**At3g27230 (At3g27230) in Arabidopsis thaliana**

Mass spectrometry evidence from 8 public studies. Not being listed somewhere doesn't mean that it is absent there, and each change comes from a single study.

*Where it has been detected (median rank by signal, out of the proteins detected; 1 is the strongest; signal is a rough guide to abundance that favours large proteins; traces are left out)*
- whole plant [no. 5400 of 10000 (1 study)]
- seed [no. 4700 of 7800 (1 study)]
- root [no. 4400 of 6600 (3 studies, 2900 to 4600)]

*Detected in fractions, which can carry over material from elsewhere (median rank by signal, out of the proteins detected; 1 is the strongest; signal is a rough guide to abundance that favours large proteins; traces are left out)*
- seed, monosomes [no. 1900 of 6300 (1 study)]

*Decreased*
- imbibed (48 h) vs after-ripened seeds, monosomal fraction [seeds of Arabidopsis thaliana accession Cvi-0]: 9.4-fold (n=3)
- Cvi-0 vs Col-0, imbibed seeds, polysomal fraction [seeds of Arabidopsis thaliana accession Cvi-0 vs seeds of Arabidopsis thaliana accession Col-0]: 2.5-fold (n=3)
- nitrogen starvation vs control with nitrogen [Arabidopsis thaliana Col-0 plants]: 1.7-fold (n=4)
- nitrogen starvation vs control with nitrogen, in atg5 knockout [Arabidopsis thaliana plants]: 2.2-fold (n=4)

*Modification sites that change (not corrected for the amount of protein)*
- K7 ubiquitination (K-ε-GG) (AT3G27230): dexamethasone (10 µM, 6 h, VND7 induction) vs mock, in VND7-VP16-GR line [10-day-old Arabidopsis thaliana seedlings]: 4.4-fold higher (n=4)